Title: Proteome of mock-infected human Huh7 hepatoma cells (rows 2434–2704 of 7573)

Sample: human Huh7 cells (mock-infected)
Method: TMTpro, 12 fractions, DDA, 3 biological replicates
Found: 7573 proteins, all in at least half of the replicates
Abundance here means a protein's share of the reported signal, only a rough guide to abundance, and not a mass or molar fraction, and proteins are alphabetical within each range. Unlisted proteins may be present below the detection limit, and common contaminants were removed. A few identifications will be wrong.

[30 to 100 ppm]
Phosphatidylserine lipase ABHD16A (ABHD16A); 1-acyl-sn-glycerol-3-phosphate acyltransferase beta (AGPAT2); A-kinase anchor protein 12 (AKAP12); Fructose-bisphosphate aldolase C (ALDOC); RNA demethylase ALKBH5 (ALKBH5); Anaphase-promoting complex subunit 1 (ANAPC1); Anaphase-promoting complex subunit 5 (ANAPC5); Ankyrin repeat and KH domain-containing protein 1 (ANKHD1); Ankyrin repeat and LEM domain-containing protein 2 (ANKLE2); Arginase-2, mitochondrial (ARG2); E3 ubiquitin-protein ligase ARIH1 (ARIH1); ADP-ribosylation factor-like protein 1 (ARL1); Arylsulfatase L (ARSL); Acid ceramidase (ASAH1); ATP synthase F(0) complex subunit f, mitochondrial (ATP5MF); Beta-1,4-glucuronyltransferase 1 (B4GAT1); B-cell receptor-associated protein 29 (BCAP29); Branched-chain-amino-acid aminotransferase, mitochondrial (BCAT2); Mitochondrial chaperone BCS1 (BCS1L).
Flavin reductase (NADPH) (BLVRB); BolA-like protein 2 (BOLA2); BolA-like protein 3 (BOLA3); Mitotic checkpoint serine/threonine-protein kinase BUB1 beta (BUB1B); Nuclear nucleic acid-binding protein C1D (C1D); Histone-arginine methyltransferase CARM1 (CARM1); Coiled-coil domain-containing protein 50 (CCDC50); Coiled-coil domain-containing protein 6 (CCDC6); Pre-mRNA-processing factor 17 (CDC40); Cdc42 effector protein 1 (CDC42EP1); Borealin (CDCA8); Cadherin-17 (CDH17); CDK5 regulatory subunit-associated protein 3 (CDK5RAP3); Cilia- and flagella-associated protein 20 (CFAP20); Chromodomain-helicase-DNA-binding protein 1-like (CHD1L); Chromodomain-helicase-DNA-binding protein 8 (CHD8); Charged multivesicular body protein 1a (CHMP1A); Inhibitor of nuclear factor kappa-B kinase subunit alpha (CHUK); Citron Rho-interacting kinase (CIT).
H(+)/Cl(-) exchange transporter 7 (CLCN7); ATP-dependent Clp protease proteolytic subunit, mitochondrial (CLPP); Conserved oligomeric Golgi complex subunit 2 (COG2); Coatomer subunit zeta-1 (COPZ1); Cytochrome c oxidase assembly protein COX14 (COX14); Cleavage and polyadenylation specificity factor subunit 4 (CPSF4); Cleavage stimulation factor subunit 1 (CSTF1); Cathepsin Z (CTSZ); Spliceosome-associated protein CWC27 homolog (CWC27); CWF19-like protein 1 (CWF19L1); Dolichyl-diphosphooligosaccharide--protein glycosyltransferase subunit DAD1 (DAD1); DCN1-like protein 5 (DCUN1D5); N(G),N(G)-dimethylarginine dimethylaminohydrolase 1 (DDAH1); ATP-dependent RNA helicase DDX19A (DDX19A); Probable ATP-dependent RNA helicase DDX49 (DDX49); Derlin-1 (DERL1); Diacylglycerol O-acyltransferase 1 (DGAT1); Disco-interacting protein 2 homolog B (DIP2B); DnaJ homolog subfamily C member 16 (DNAJC16).
Dipeptidyl peptidase 9 (DPP9); Dynein light chain roadblock-type 1 (DYNLRB1); EH domain-binding protein 1 (EHBP1); Histone-lysine N-methyltransferase EHMT2 (EHMT2); Translation initiation factor eIF2B subunit beta (EIF2B2); Translation initiation factor eIF2B subunit gamma (EIF2B3); Translation initiation factor eIF2B subunit epsilon (EIF2B5); Eukaryotic translation initiation factor 2D (EIF2D); Eukaryotic initiation factor 4A-II (EIF4A2); Very long chain fatty acid elongase 1 (ELOVL1); Elongator complex protein 2 (ELP2); Elongator complex protein 3 (ELP3); Endoplasmic reticulum membrane protein complex subunit 7 (EMC7); Emerin (EMD); Gamma-enolase (ENO2); General transcription and DNA repair factor IIH helicase/translocase subunit XPB (ERCC3); Exosome complex component RRP43 (EXOSC8); Acyl-CoA (8-3)-desaturase (FADS1); Adrenodoxin, mitochondrial (FDX1).
RNA-binding protein FXR2 (FXR2); Gamma-aminobutyric acid receptor-associated protein-like 2 (GABARAPL2); UDP-glucose 4-epimerase (GALE); Gap junction alpha-1 protein (GJA1); Mannose-1-phosphate guanylyltransferase catalytic subunit beta (GMPPB); Guanine nucleotide-binding protein G(I)/G(S)/G(T) subunit beta-2 (GNB2); Glucosamine-6-phosphate deaminase 1 (GNPDA1); Golgin subfamily A member 5 (GOLGA5); Protein GOLM2 (GOLM2); Golgi-associated PDZ and coiled-coil motif-containing protein (GOPC); Glycerol-3-phosphate acyltransferase 4 (GPAT4); Beta-adrenergic receptor kinase 1 (GRK2); GTP-binding protein 1 (GTPBP1); Histone H1.3 (H1-3); Histidine--tRNA ligase, mitochondrial (HARS2); E3 ubiquitin-protein ligase HERC2 (HERC2); Huntingtin-interacting protein 1-related protein (HIP1R); Hexokinase-1 (HK1); Helicase-like transcription factor (HLTF).
High mobility group protein HMGI-C (HMGA2); Heat shock-related 70 kDa protein 2 (HSPA2); U3 small nucleolar ribonucleoprotein protein IMP4 (IMP4); Interferon regulatory factor 2-binding protein 2 (IRF2BP2); Immunity-related GTPase family Q protein (IRGQ); Interferon-stimulated 20 kDa exonuclease-like 2 (ISG20L2); Pre-mRNA-splicing factor ISY1 homolog (ISY1); Integral membrane protein 2B (ITM2B); Alpha-ketoglutarate dehydrogenase component 4 (KGD4); Kinase D-interacting substrate of 220 kDa (KIDINS220); Kinesin-like protein KIF14 (KIF14); Importin subunit alpha-5 (KPNA1); Importin subunit alpha-3 (KPNA4); KRR1 small subunit processome component homolog (KRR1); L-2-hydroxyglutarate dehydrogenase, mitochondrial (L2HGDH); Lysocardiolipin acyltransferase 1 (LCLAT1); RNA polymerase-associated protein LEO1 (LEO1); Lysophospholipid acyltransferase 5 (LPCAT3); Protein LTV1 homolog (LTV1).
Acyl-protein thioesterase 1 (LYPLA1); Lysozyme C (LYZ); Cation-dependent mannose-6-phosphate receptor (M6PR); Macoilin (MACO1); Microtubule-associated protein 1B (MAP1B); N(6)-adenosine-methyltransferase non-catalytic subunit METTL14 (METTL14); Calcium uptake protein 1, mitochondrial (MICU1); Macrophage migration inhibitory factor (MIF); Protein MON2 homolog (MON2); ATPase MORC2 (MORC2); M-phase phosphoprotein 6 (MPHOSPH6); M-phase phosphoprotein 8 (MPHOSPH8); Large ribosomal subunit protein bL17m (MRPL17); Large ribosomal subunit protein uL2m (MRPL2); Large ribosomal subunit protein mL41 (MRPL41); Large ribosomal subunit protein mL63 (MRPL57); Small ribosomal subunit protein uS12m (MRPS12); Small ribosomal subunit protein uS17m (MRPS17); Metastasis-associated protein MTA1 (MTA1).
Translation initiation factor IF-2, mitochondrial (MTIF2); 5-taurinomethyluridine-[tRNA] synthase subunit MTO1, mitochondrial (MTO1); Microtubule-associated tumor suppressor 1 (MTUS1); Nibrin (NBN); Nuclear cap-binding protein subunit 2 (NCBP2); Kinetochore protein NDC80 homolog (NDC80); NADH dehydrogenase [ubiquinone] 1 alpha subcomplex subunit 11 (NDUFA11); NADH dehydrogenase [ubiquinone] 1 beta subcomplex subunit 10 (NDUFB10); NADH dehydrogenase [ubiquinone] 1 beta subcomplex subunit 5, mitochondrial (NDUFB5); NADH dehydrogenase [ubiquinone] iron-sulfur protein 4, mitochondrial (NDUFS4); NADH dehydrogenase [ubiquinone] iron-sulfur protein 5 (NDUFS5); NADH dehydrogenase [ubiquinone] iron-sulfur protein 7, mitochondrial (NDUFS7); Neurofibromin (NF1); NF-X1-type zinc finger protein NFXL1 (NFXL1); Nucleolar protein 9 (NOP9); Cytosolic 5'-nucleotidase 3A (NT5C3A); 5'-nucleotidase domain-containing protein 3 (NT5DC3); Opioid growth factor receptor (OGFR); Origin recognition complex subunit 3 (ORC3).
Origin recognition complex subunit 5 (ORC5); 3-oxoacyl-[acyl-carrier-protein] synthase, mitochondrial (OXSM); Serine/threonine-protein kinase OSR1 (OXSR1); Serine/threonine-protein kinase PAK 4 (PAK4); Poly(A)-specific ribonuclease PARN (PARN); PRKC apoptosis WT1 regulator protein (PAWR); Propionyl-CoA carboxylase alpha chain, mitochondrial (PCCA); Choline-phosphate cytidylyltransferase A (PCYT1A); 2',5'-phosphodiesterase 12 (PDE12); PDZ and LIM domain protein 7 (PDLIM7); Phosphatidylinositol 4-kinase type 2-alpha (PI4K2A); Phosphatidylinositol 4-phosphate 3-kinase C2 domain-containing subunit alpha (PIK3C2A); Phospholipase D1 (PLD1); Serine/threonine-protein kinase PLK1 (PLK1); Pyridoxal phosphate homeostasis protein (PLPBP); Phosphomannomutase 2 (PMM2); DNA polymerase alpha subunit B (POLA2); DNA-directed RNA polymerase II subunit RPB7 (POLR2G); DNA-directed RNA polymerases I, II, and III subunit RPABC5 (POLR2L).
RING-type E3 ubiquitin-protein ligase PPIL2 (PPIL2); Protein phosphatase methylesterase 1 (PPME1); Protein regulator of cytokinesis 1 (PRC1); PR domain zinc finger protein 2 (PRDM2); DNA primase large subunit (PRIM2); Protein kinase C alpha type (PRKCA); Interferon-inducible double-stranded RNA-dependent protein kinase activator A (PRKRA); Protein arginine N-methyltransferase 3 (PRMT3); Proteasome inhibitor PI31 subunit (PSMF1); Prostaglandin reductase 1 (PTGR1); Tyrosine-protein phosphatase non-receptor type 23 (PTPN23); Pituitary tumor-transforming gene 1 protein-interacting protein (PTTG1IP); Transcriptional activator protein Pur-alpha (PURA); KH domain-containing RNA-binding protein QKI (QKI); Rab11 family-interacting protein 1 (RAB11FIP1); Ras-related protein Rab-22A (RAB22A); Ras-related protein Rab-34 (RAB34); Ras-related protein Rab-4A (RAB4A); Ras-related protein Rab-5B (RAB5B).
Recombining binding protein suppressor of hairless (RBPJ); RCC1-like G exchanging factor-like protein (RCC1L); Protein RER1 (RER1); Rho-associated protein kinase 1 (ROCK1); Small ribosomal subunit protein eS27 (RPS27); Probable ribosome biogenesis protein RLP24 (RSL24D1); Replication termination factor 2 (RTF2); NAD(P)H oxidoreductase RTN4IP1, mitochondrial (RTN4IP1); RUN and FYVE domain-containing protein 1 (RUFY1); Deoxynucleoside triphosphate triphosphohydrolase SAMHD1 (SAMHD1); Secretory carrier-associated membrane protein 1 (SCAMP1); Sex comb on midleg-like protein 2 (SCML2); N-terminal kinase-like protein (SCYL1); SCY1-like protein 2 (SCYL2); Histone-lysine N-methyltransferase SETD2 (SETD2); Sideroflexin-3 (SFXN3); Serine hydroxymethyltransferase, cytosolic (SHMT1); Superkiller complex protein 3 (SKIC3); Mitochondrial glutamate carrier 2 (SLC25A18).
Mitochondrial glutamate carrier 1 (SLC25A22); ADP/ATP translocase 3 (SLC25A6); SLC35A4 upstream open reading frame protein (SLC35A4); Sodium-coupled neutral amino acid symporter 1 (SLC38A1); Schlafen family member 11 (SLFN11); Mothers against decapentaplegic homolog 4 (SMAD4); SWI/SNF-related matrix-associated actin-dependent regulator of chromatin subfamily A containing DEAD/H box 1 (SMARCAD1); SWI/SNF-related matrix-associated actin-dependent regulator of chromatin subfamily D member 2 (SMARCD2); Sorting nexin-3 (SNX3); Serine protease inhibitor Kazal-type 1 (SPINK1); S1 RNA-binding domain-containing protein 1 (SRBD1); Signal transducer and activator of transcription 3 (STAT3); Stromal interaction molecule 1 (STIM1); Serine/threonine-protein kinase 24 (STK24); E3 ubiquitin-protein ligase CHIP (STUB1); Syntaxin-4 (STX4); Sulfotransferase 1A1 (SULT1A1); SUN domain-containing protein 1 (SUN1); Polycomb protein SUZ12 (SUZ12).
Nesprin-2 (SYNE2); Synaptojanin-2-binding protein (SYNJ2BP); Transforming acidic coiled-coil-containing protein 3 (TACC3); Transcription elongation factor A protein 1 (TCEA1); Transcription factor 20 (TCF20); Threonine synthase-like 1 (THNSL1); THO complex subunit 7 (THOC7); Mitochondrial import inner membrane translocase subunit Tim9 (TIMM9); Triokinase/FMN cyclase (TKFC); Transmembrane emp24 domain-containing protein 5 (TMED5); Transmembrane protein 106B (TMEM106B); BOS complex subunit TMEM147 (TMEM147); Transmembrane protein 14C (TMEM14C); Transmembrane protein 201 (TMEM201); Trimeric intracellular cation channel type B (TMEM38B); Mitochondrial import receptor subunit TOM22 homolog (TOMM22); Tumor protein D52 (TPD52); E3 ubiquitin-protein ligase TRIM33 (TRIM33); Cdc42-interacting protein 4 (TRIP10).
Pachytene checkpoint protein 2 homolog (TRIP13); Tetratricopeptide repeat protein 19, mitochondrial (TTC19); Tubulin beta-2A chain (TUBB2A); Thioredoxin domain-containing protein 9 (TXNDC9); Thioredoxin-like protein 4A (TXNL4A); Ubiquitin-conjugating enzyme E2 C (UBE2C); Ubiquitin-conjugating enzyme E2 J1 (UBE2J1); Ubiquitin-conjugating enzyme E2 L3 (UBE2L3); Ubiquitin-protein ligase E3A (UBE3A); Ubiquilin-4 (UBQLN4); Cytochrome b-c1 complex subunit 8 (UQCRQ); Ubiquitin carboxyl-terminal hydrolase 36 (USP36); rRNA-processing protein UTP23 homolog (UTP23); U3 small nucleolar RNA-associated protein 25 homolog (UTP25); Vacuolar protein-sorting-associated protein 25 (VPS25); Vacuolar protein sorting-associated protein 45 (VPS45); Serine/threonine-protein kinase WNK1 (WNK1); Pre-mRNA-splicing regulator WTAP (WTAP); Y-box-binding protein 3 (YBX3).
Tyrosine-protein kinase Yes (YES1); Synaptobrevin homolog YKT6 (YKT6); Transcriptional repressor protein YY1 (YY1); BUB3-interacting and GLEBS motif-containing protein ZNF207 (ZNF207); Zinc finger protein 687 (ZNF687).